# Mus musculus Eng – Endoglin [Q63961]

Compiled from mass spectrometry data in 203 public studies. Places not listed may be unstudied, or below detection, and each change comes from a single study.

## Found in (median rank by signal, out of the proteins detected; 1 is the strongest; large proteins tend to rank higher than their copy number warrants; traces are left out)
* liver endothelial cells  no. 200 of 4100 (1 study)
* glomeruli  no. 410 of 9700 (1 study)
* glomerular endothelial cells  no. 270 of 4000 (1 study)
* kidney glomerulus  no. 500 of 8800 (1 study)
* mesangial cells  no. 620 of 3500 (1 study)
* glomerulus  no. 870 of 4200 (5 studies, 160 to 2000)
* liver sinusoidal endothelial cells  no. 1100 of 6500 (1 study)
* lung tumor  no. 1100 of 5500 (1 study)
* lymph node fibroblastic reticular cells  no. 840 of 2800 (1 study)
* cardiac endothelial cells  no. 810 of 2100 (1 study)
* cancer-associated fibroblasts  no. 1300 of 5500 (1 study)
* ML-1 cells  no. 1500 of 7000 (1 study)
* liver-recruited macrophages  no. 1300 of 4600 (1 study)
* lung  no. 1400 of 5400 (20 studies, middle half 1200 to 1800)
* cerebral microvessels  no. 1100 of 2300 (1 study)
* B16-F10 cells  no. 2000 of 7400 (1 study)
* thoracic aorta  no. 2100 of 7900 (1 study)
* right atrium  no. 1700 of 5500 (2 studies, 1600 to 1900)
* cortical astrocytes  no. 1900 of 6500 (1 study)
* pancreatic islets  no. 2100 of 7000 (2 studies, 640 to 3600)
* cardiac outflow tract  no. 2000 of 6200 (1 study)
* fetal liver HSPCs  no. 1600 of 3800 (1 study)
* spleen  no. 2200 of 7000 (10 studies, middle half 1900 to 2600)
* jejunum  no. 2300 of 7600 (2 studies, 1200 to 3500)
* adipose tissue  no. 2200 of 6500 (1 study)
* brain endothelial cells  no. 1900 of 4900 (4 studies, 1400 to 3200)
* subcutaneous adipose tissue  no. 2600 of 8700 (1 study)
* gonadal white adipocytes  no. 2400 of 7600 (1 study)
* bEnd.3 cells  no. 2000 of 5300 (2 studies, 1700 to 2400)
* left ventricle  no. 2000 of 4900 (4 studies, 1600 to 2400)
* right ventricle  no. 2000 of 4900 (3 studies, 1600 to 2300)
* left atrium  no. 2100 of 5300 (2 studies, 2000 to 2200)
* visceral adipose tissue  no. 2400 of 6300 (2 studies, 2200 to 2600)
* heart  no. 2100 of 4500 (21 studies, middle half 1900 to 2300)
* aorta  no. 2000 of 4200 (2 studies, 1600 to 2500)
* kidney  no. 2400 of 5700 (19 studies, middle half 2100 to 2800)
* brown adipose tissue  no. 2400 of 5300 (6 studies, 1300 to 3200)
* diaphragm  no. 2700 of 6100 (1 study)
* cardiomyocytes  no. 2700 of 5800 (2 studies, 1400 to 4000)
* heart left ventricle  no. 2600 of 5000 (3 studies, 2500 to 3300)
* liver  no. 2800 of 5800 (45 studies, middle half 2500 to 3200)
* B16 cells  no. 2900 of 5600 (1 study)
* fibroblasts  no. 3400 of 7900 (1 study)
* epididymal white adipose tissue  no. 3100 of 6700 (2 studies, 2300 to 4000)
* MH22a cells  no. 3000 of 6300 (1 study)
* calvarial osteoblasts  no. 2700 of 4800 (1 study)
* preCFU-E bone marrow progenitors  no. 2700 of 4400 (1 study)
* skeletal muscle  no. 3300 of 6500 (3 studies, 2300 to 3400)
* ovary  no. 3400 of 6900 (2 studies, 3100 to 3700)
* pericytes  no. 3000 of 5000 (1 study)
* CLU177 cells  no. 2700 of 4100 (1 study)
* splenic red pulp macrophages  no. 3500 of 6400 (1 study)
* peritoneal macrophages  no. 3600 of 6800 (1 study)
* immortalized bone marrow-derived macrophages  no. 3400 of 6300 (1 study)
* pancreas  no. 3800 of 7400 (2 studies, 2700 to 4900)
* embryonic fibroblasts  no. 3600 of 6400 (3 studies, 3600 to 5100)
* hepatocytes  no. 3300 of 5300 (2 studies, 2200 to 4400)
* N9 microglia  no. 3700 of 6300 (1 study)
* subcutaneous white adipose tissue  no. 3600 of 6100 (3 studies, 2600 to 3900)
* bone marrow  no. 4100 of 7600 (2 studies, 3900 to 4200)
* soleus muscle  no. 3300 of 5000 (3 studies, 3000 to 3500)
* pluripotent stem cells  no. 3900 of 7000 (1 study)
* intestine  no. 4200 of 7800 (2 studies, 3400 to 5000)
* mammary xenograft tumor (Homo sapiens with Mus musculus)  no. 4300 of 8100 (1 study)
* bone marrow-derived macrophages  no. 3800 of 6400 (2 studies, 3600 to 4100)
* gonadal adipose tissue  no. 3900 of 6400 (1 study)
* stomach  no. 4300 of 7700 (3 studies, 3900 to 4900)
* CD8+ T cells  no. 4300 of 7700 (1 study)
* colon  no. 4600 of 8700 (2 studies, 4200 to 5000)
* embryonic stem cells  no. 4200 of 7200 (4 studies, 3700 to 4800)
* brain  no. 4000 of 6000 (5 studies, 3100 to 5700)
* testis  no. 5100 of 9600 (2 studies, 5100 to 5200)
* cultured microglia  no. 4500 of 7000 (1 study)
* cerebral cortex  no. 5200 of 8600 (1 study)
* microglia  no. 5000 of 8000 (2 studies, 4000 to 6000)
* forebrain  no. 4900 of 7600 (1 study)

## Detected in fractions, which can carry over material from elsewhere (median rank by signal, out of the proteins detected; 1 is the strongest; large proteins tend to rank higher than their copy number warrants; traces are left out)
* embryonic stem cells, cell surface  no. 43 of 1000 (1 study)
* B16-F10 cells, extracellular vesicles  no. 70 of 1400 (2 studies, 58 to 82)
* B16-F1 cells, extracellular vesicles  no. 77 of 1500 (1 study)
* B16-F1R2 cells, extracellular vesicles  no. 110 of 1500 (1 study)
* E0771 LM2 cells, plasma membrane  no. 260 of 3300 (1 study)
* dermal microvascular endothelial cells, extracellular vesicles  no. 340 of 3300 (1 study)
* brain endothelial cells, extracellular vesicles  no. 480 of 4900 (1 study)
* small intestinal epithelial cells, membranes  no. 640 of 6400 (1 study)
* lung, integral membranes  no. 500 of 2200 (1 study)
* lung, extracellular vesicles  no. 570 of 2600 (1 study)
* dental epithelium, nucleus  no. 560 of 2000 (1 study)
* brain microvessels, microvascular fragments  no. 1200 of 9100 (1 study)
* spleen, integral membranes  no. 620 of 2200 (1 study)
* hepatic stellate cells, membranes  no. 900 of 3900 (1 study)
* lung, nuclear extract  no. 1400 of 7400 (1 study)
* heart, membranes  no. 1200 of 4900 (1 study)

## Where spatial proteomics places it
* plasma membrane  E14TG2a cells

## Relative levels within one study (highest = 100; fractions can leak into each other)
* right atrium 100, left atrium 59, right ventricle 51, left ventricle 40
* glomerular endothelial cells 100, mesangial cells 40, podocytes 2
* kidney 100, liver 52, brain 24
* kidney 100, liver 59, brain 38
* lung 100, spleen 58, heart 50, kidney 31, down to large intestine 18
* fractions of 4T1 cells: motile vesicles 100, small extracellular vesicles 36, 2800 g pellet 26, blebbisomes 19, down to large extracellular vesicles 16

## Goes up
* Compound 27 Elovl1 inhibitor (5 days) vs vehicle [cytoplasmic fraction of bone marrow cells from INR leukemic mice co-cultured with bone marrow endothelial cells]: quantified only in 5 d Elovl1 inhibitor (n=3)
* Compound 27 Elovl1 inhibitor (7 days) vs vehicle [membrane fraction of bone marrow cells from INR leukemic mice co-cultured with bone marrow endothelial cells]: 3.7-fold (n=3)
* high-fat diet vs normal chow diet [interscapular brown adipose tissue of mice]: 1.5-fold (n=4)
* CD3/CD28 activation for 24 h vs non-stimulated, empty vector [primary CD4+ T cells from mice transduced with an empty vector]: quantified only in Control 24 h (n=4)
* CD3/CD28 activation for 48 h vs non-stimulated, empty vector [primary CD4+ T cells from mice transduced with an empty vector]: quantified only in Control 48 h (n=4)
* 2i + LIF medium vs serum + LIF medium [46C mouse embryonic stem cells]: 4.1-fold (n=2)
* Lsd1 knockout vs wild type [mouse CCE embryonic stem cells]: 2-fold (n=4)
* nephrin immunization vs PBS control [isolated glomeruli from kidneys of mice]: 1.9-fold (n=6)
* heterozygous Chchd10 mutant knock-in vs wild type [heart tissue of mice]: 1.4-fold (n=4)
* cardiac-specific Cox10 knockout vs wild type [heart of young mice]: 1.5-fold (n=5)
* Barth syndrome model vs wild type, both given solvent [heart tissue of mice]: 3.2-fold (n=3)
* Rbm20 P635L knock-in vs wild type [NP-40 soluble fraction of left ventricles of 14-17 week old mice]: 1.5-fold (n=6)
* high-fat diet-induced obesity vs chow-fed control [inguinal white adipose tissue of adult male C57BL/6J mice]: 1.8-fold (n=5)
* unilateral ureteral obstruction vs sham operation [kidney of adult mice]: 3.4-fold (n=5)
* Slc6a6 (TauT) knockout vs wild type [Lin-negative leukemia stem cells sorted from spleens of leukemic mice]: 2-fold (n=5)
* advanced NASH (fibrotic) vs normal [liver of mice]: 1.8-fold (n=8)
* Neisseria OMVs (50 µg/mL, 24 h) vs PBS [mouse macrophages in culture]: 2.3-fold (n=3)
* tirapazamine-resistant subline (kept in 5 µM tirapazamine) vs parental line [mouse MH22a hepatoma cells]: 2.4-fold (n=3)
* beta-cell Vps41 knockout vs floxed control [pancreatic islets of female mice]: 2.4-fold (n=3)
* PolgA mtDNA mutator vs wild type, both sedentary [striatum of 30-week-old male mice]: 1.3-fold (n=4)
* IL-1β and IL-23 (psoriatic) vs IL-7 alone (homeostatic) [in vitro-expanded IL-17-producing γδ T cells from mouse lymph nodes]: 2.2-fold (n=12)

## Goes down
* LPS plus dexamethasone vs LPS alone (24 h) [bone marrow-derived macrophages differentiated in vitro with M-CSF from C57BL/6J mice]: 3.8-fold (n=4)
* FOXK1 overexpression vs empty vector, both activated with CD3/CD28 for 48 h [primary CD4+ T cells from mice transduced with a Foxk1 vector vs primary CD4+ T cells from mice transduced with an empty vector]: 1.6-fold (n=4)
* oxaliplatin (50 uM, 48 h) vs vehicle [cultured dorsal root ganglion explants of adult wild-type mice]: 2.8-fold (n=4)
* oxaliplatin (25 uM, 48 h) vs vehicle [cultured dorsal root ganglion explants of adult wild-type mice]: 3.1-fold (n=4)
* 48 h of epiblast-like cell induction vs untreated [mouse embryonic stem cells (E14TG2a) differentiated towards epiblast-like cells]: 4.8-fold (n=4)
* 72 h of epiblast-like cell induction vs untreated [mouse embryonic stem cells (E14TG2a) differentiated towards epiblast-like cells]: 9-fold (n=4)
* wild-type LSD1 rescue vs Lsd1 knockout [mouse CCE embryonic stem cells]: 1.8-fold (n=4)
* catalytic-mutant LSD1 (A540E/K662A) rescue vs Lsd1 knockout [mouse CCE embryonic stem cells]: 2.1-fold (n=4)
* 96 h vs 0 h [mouse embryonic stem cell-derived gastruloids]: quantified only in 0 h (n=3)
* 120 h vs 0 h [mouse embryonic stem cell-derived gastruloids]: quantified only in 0 h (n=3)
* bleomycin-induced fibrosis at day 28 vs healthy day 0 [lung tissue of mice]: 1.8-fold (n=4)
* bleomycin (21 days) vs PBS, in wild type [lung of adult C57BL/6J mice]: 1.3-fold (n=3)
* 24 h 2D culture of primary hepatocytes vs whole liver [primary hepatocytes isolated from liver of adult male C57BL/6NTac mice and 2D-cultured vs liver of adult male C57BL/6NTac mice]: quantified only in Liver (n=8)

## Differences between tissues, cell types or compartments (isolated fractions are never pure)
* MoVes vs small EVs [extracellular vesicles from mouse 4T1 breast cancer cells]: 3-fold higher (n=3)
* MoVes vs large EVs [extracellular vesicles from mouse 4T1 breast cancer cells]: 5.4-fold higher (n=3)
* brain capillary fraction vs whole brain lysate [Mus musculus]: 8.6-fold higher (n=4)
* isolated brain endothelial cells vs full brain tissue [Mus musculus]: 2-fold higher (n=4)
* villi vs crypts, both pair-fed [Mus musculus]: quantified only in Villi pair-fed (n=7)
* kidney vs brain [Mus musculus]: 4.2-fold higher (n=2)
* kidney vs brain [Mus musculus]: 2.6-fold higher (n=2)
* kidney vs liver, ZT4 [Mus musculus nuclear extract]: 1.7-fold higher (n=3)
* liver vs brain [Mus musculus]: 2.2-fold higher (n=2)
* liver vs brain [Mus musculus]: 1.5-fold higher (n=2)
* lung vs kidney [Mus musculus]: quantified only in lung (n=3)
* lung vs liver [Mus musculus membranes]: 20-fold higher (n=3)
* lung vs liver, ZT7 [Mus musculus nuclear extract]: 6.8-fold higher (n=3)
* lung vs liver, ZT10 [Mus musculus nuclear extract]: 4.4-fold higher (n=3)
* mesangial cells vs endothelial cells [Mus musculus]: 2.2-fold lower (n=5)
* podocytes vs endothelial cells [Mus musculus]: 37-fold lower (n=5)
* right atrium vs right ventricle [heart tissue of mice]: 1.9-fold higher (n=3)